Cupriavidus necator H16_A1211 – Universal stress protein, UspA family

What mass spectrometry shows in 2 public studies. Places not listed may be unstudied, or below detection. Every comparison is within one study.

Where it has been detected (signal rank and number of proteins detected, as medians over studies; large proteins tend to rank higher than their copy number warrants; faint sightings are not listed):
- cultured cells — #930 of 3100 (2 studies, 480 to 1400)

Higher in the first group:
- Cupriavidus necator H16 cells from substrate-limited chemostats | dilution rate 0.25 per h vs 0.05 per h, both fructose-limited | 5-fold (n=4)

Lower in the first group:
- Cupriavidus necator H16 strain 2071 autotrophic cultures | 5% CO2 vs 0.05% CO2 | 2.8-fold (n=3)